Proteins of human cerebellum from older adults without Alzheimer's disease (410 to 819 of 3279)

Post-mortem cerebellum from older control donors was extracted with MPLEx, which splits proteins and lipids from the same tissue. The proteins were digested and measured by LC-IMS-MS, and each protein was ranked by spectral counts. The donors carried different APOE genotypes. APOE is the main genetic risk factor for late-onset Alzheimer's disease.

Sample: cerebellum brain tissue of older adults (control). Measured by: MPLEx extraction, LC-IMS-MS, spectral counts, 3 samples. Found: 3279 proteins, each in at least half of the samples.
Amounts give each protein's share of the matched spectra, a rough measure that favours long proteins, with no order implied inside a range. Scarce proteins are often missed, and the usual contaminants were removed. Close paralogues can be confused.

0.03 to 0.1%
  AAK1
  ABHD10
  ACAA2
  ACADM
  ACADSB
  ACADVL
  ACAT2
  ACOC_HUMAN Cytoplasmic aconitate hydratase
  ACOT7
  ACOT9
  ACTR1B
  ACTR2
  ADAM22
  ADH5
  AGL
  AIFM1
  AK1
  AKAP12
  AKR1A1
  AKR1B1
  ALDH4A1
  ANKFY1
  ANP32A
  ANXA2
  AP3B2
  AP3D1
  AP3M2
  APMAP
  APOE
  APPL1
  AQP1
  ARHGEF33
  ARHGEF7
  ARPC1A
  ARPC2
  ARVCF
  ATP2B3
  ATP2B4
  ATP5PB
  ATP5PO
  ATP6V0D1
  ATP6V1C1
  ATP6V1F
  BCAN
  BDH1
  BGN
  BLVRB
  C1QBP
  C4A/C4B
  CA1
  CA4
  CA8
  CADM2
  CADM3
  CADM4
  CADPS2
  CALB2
  CAMK2A
  CAMK2D
  CAMK4
  CAMKK2
  CAP2
  CAPN1
  CAPN2
  CAPNS1
  CAPZB
  CASK
  CAT
  CBR1
  CBS
  CCAR2
  CDC42
  CKM
  CLASP2
  CLU
  CMPK1
  CNRIP1
  CNTN2
  COL4A1
  COMT
  COPA
  COPS2
  COPS4
  CORO1A
  CORO1C
  CORO2B
  COX5A
  COX6B1
  COX7A2
  CPNE6
  CRKL
  CRYL1
  CSE1L
  CSNK2A1
  CSRP1
  CTBP1
  CTNND2
  CUL3
  CYB5R3
  CYC1
  CYCS
  DAGLA
  DARS1
  DCTN2
  DCXR
  DDB1
  DDX5
  DDX6
  DGLUCY
  DHX15
  DLG2
  DNAJC6
  DPP6
  DYNC1I1
  DYNC1LI1
  DYNLL2
  ECH1
  EEA1
  EEF1B2
  EEF1G
  EFTUD2
  EHD3
  EIF4A2
  EIF4H
  ELAVL1
  ELAVL3
  ENDOD1
  ENOPH1
  EPB41L1
  EPHX1
  EPRS1
  EPS15L1
  ETFA
  FA49B_HUMAN Protein FAM49B
  FABP5
  FAM98B
  FARSA
  FARSB
  FAT2
  FBXO2
  FGA
  FHL1
  FLOT1
  FLOT2
  FSCN1
  FTH1
  FUBP1
  FUS
  G6PD
  GDAP1
  GLOD4
  GMPS
  GNAI2
  GNAS
  GNAZ
  GNG3
  GNL1
  GSTM2
  GSTO1
  GSTP1
  H1-0
  H1-10
  H2AC7
  H2BC20P/H2BC19P
  HADH
  HAGH
  HIBADH
  HINT1
  HNRNPC
  HNRNPH1
  HP
  HPRT1
  HSD17B10
  HSPA2
  HSPB1
  HSPH1
  IARS2
  IDH3B
  IDH3G
  IGHA1
  IGHG2
  IGKC
  ILF2
  ILVBL_HUMAN Acetolactate synthase-like protein
  INPP5A
  IPO7
  IQSEC1
  ISOC2
  KCTD12
  KIAA0513
  KIF2A
  KLC1
  KTN1
  LAMC1
  LAP3
  LETM1
  LLGL1
  LMNB1
  LRP1
  LRRC47
  LSAMP
  MADD
  MAG
  MAOB
  MAP2K1
  MAP4
  MAP6
  MAPRE2
  MAPRE3
  ME1
  ME2
  ME3
  MECP2
  MGLL
  MGST3
  MPI
  MPP2
  MTHFD1
  MTPN
  MYEF2
  MYO18A
  NAXD
  NCAN
  NDRG3
  NDRG4
  NDUFA12
  NDUFA8
  NDUFS4
  NDUFV2
  NEGR1
  NIPSNAP1
  NIPSNAP2
  NOVA1
  NPM1
  NPTN
  NTM
  NUDT21
  OGT
  OLA1
  OPCML
  OTUB1
  OXR1
  PA2G4
  PABPC1
  PADI2
  PAFAH1B1
  PAFAH1B2
  PAFAH1B3
  PAICS
  PAK1
  PCBP2
  PCLO
  PDIA6
  PDXK
  PDXP
  PFN1
  PGAM2
  PGLS
  PHB2
  PLCB1
  PLCD1
  PLP1
  PNP
  PON2
  PPA1
  PPIB
  PPM1H
  PPP1CB
  PPP1R7
  PPP2CA
  PPP2R5D
  PRDX3
  PREPL
  PRKCA
  PRPF19
  PRPS1
  PRPSAP2
  PSAP
  PSAT1
  PSIP1
  PSMA4
  PSMC4
  PTBP2
  PTGES2
  PTPA
  PTPN11
  PTPRD
  PTPRZ1
  RAB14
  RAB1B
  RAB2A
  RAB3A
  RAB7A
  RAC1
  RACK1
  RAP1A
  RBMX
  RHOA
  RHOB
  RIMS1
  ROCK2
  RPH3A
  RPL3
  RPL4
  RPLP0
  RPSA
  RUFY3
  RUVBL1
  SBF1
  SCGN
  SCN2A
  SDHB
  SEPTIN2
  SEPTIN3
  SEPTIN6
  SF3B1
  SFXN3
  SGIP1
  SH3GLB2
  SKP1
  SLC17A7
  SLC25A11
  SLC25A22
  SLC3A2
  SLC4A1
  SNCB
  SNCG
  SND1
  SNTA1
  SRCIN1
  SRI
  SSB
  STX1A
  SUCLG1
  SV2A
  SV2B
  SYNCRIP
  SYT12
  TAGLN2
  TAGLN3
  TARDBP
  TJP2
  TMPO
  TPM4
  TPPP
  TPR
  TRAP1
  TRIM28
  TRIO
  TUBAL3
  TUBB2A
  TWF2
  TXNRD2
  UBA2
  UBE2N
  UBR4
  UBXN6
  UGGT1
  UGP2
  UNC13A
  UQCRFS1
  USP7
  VAPA
  VARS1
  VAT1
  VCL
  VDAC3
  WARS1
  WDR7
  XPNPEP1
  XPO1

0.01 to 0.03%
  AK4
  AKR7A2
  ALAD
  ARF1
  ARF6
  ARHGAP1
  ARL3
  ATL1
  BLVRA
  CADM1
  CALM_HUMAN Calmodulin
  CN166_HUMAN UPF0568 protein C14orf166
  CORO1B
  CRYZ
  CUL5
  DCLK1
  DSTN
  ECI1
  EPN1
  ETFB
  FABP7
  GART
  GPM6A
  GSTM3
  IDH1
  ITSN1
  KHDRBS1
  LCP1
  MOGS
  MT-CO1
  MTCH2
  NANS
  NAPG
  NARS1
  PLCD3
  PSMC3
  PSPC1
  PUF60
  SRSF1